## Rattus norvegicus Golga7 – Golgin subfamily A member 7

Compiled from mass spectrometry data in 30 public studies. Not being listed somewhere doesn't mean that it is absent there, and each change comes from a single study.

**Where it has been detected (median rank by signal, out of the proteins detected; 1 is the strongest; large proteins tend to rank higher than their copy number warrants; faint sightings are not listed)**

* cerebellar white matter	no. 1600 of 4900 (1 study)
* glomerulus	no. 2000 of 6200 (1 study)
* cerebral cortex	no. 1700 of 3900 (1 study)
* cerebellum molecular layer	no. 2200 of 5100 (1 study)
* spinal cord	no. 2400 of 5500 (4 studies, 1200 to 4500)
* kidney tubules	no. 2500 of 5900 (1 study)
* kidney	no. 2900 of 7300 (3 studies, 1800 to 3000)
* brain	no. 1900 of 3200 (4 studies, 1200 to 2400)
* oligodendrocyte precursor cells	no. 2100 of 3400 (1 study)
* Sertoli cells	no. 2500 of 4400 (1 study)
* hippocampus	no. 3200 of 6800 (4 studies, 2800 to 3700)
* lateral septum	no. 2500 of 3800 (1 study)
* cultured neuronal cells	no. 3400 of 6300 (1 study)
* cardiomyocytes	no. 3100 of 4700 (2 studies, 2700 to 3600)
* bone marrow mesenchymal stromal cells	no. 4100 of 7300 (1 study)
* neurointermediate lobe of pituitary	no. 4500 of 7400 (2 studies, 4400 to 4600)
* heart	no. 4200 of 6500 (2 studies, 3900 to 4500)
* INS-1E cells	no. 5300 of 10000 (1 study)
* primitive heart tube	no. 4900 of 7100 (1 study)

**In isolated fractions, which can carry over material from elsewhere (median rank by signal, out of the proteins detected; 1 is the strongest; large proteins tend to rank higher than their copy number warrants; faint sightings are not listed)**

* brain, synaptic vesicles	no. 950 of 3200 (1 study)
* INS-1E cells, nucleus	no. 1900 of 9300 (1 study)

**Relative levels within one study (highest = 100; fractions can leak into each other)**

* fractions of INS-1E cells: nucleus 100, membranes 17, whole 14, cytoplasm 2

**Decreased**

* 7-day myotubes vs undifferentiated myoblasts, in membrane-enriched fraction of rat L6 myoblast cell line differentiated into myotubes: 1.4× (n=3)

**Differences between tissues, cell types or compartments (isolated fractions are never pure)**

* cytoplasm vs total lysate, in Rattus norvegicus INS-1E cells: 9.2× lower (n=3)
* nucleus vs total lysate, in Rattus norvegicus INS-1E cells: 6.2× higher (n=3)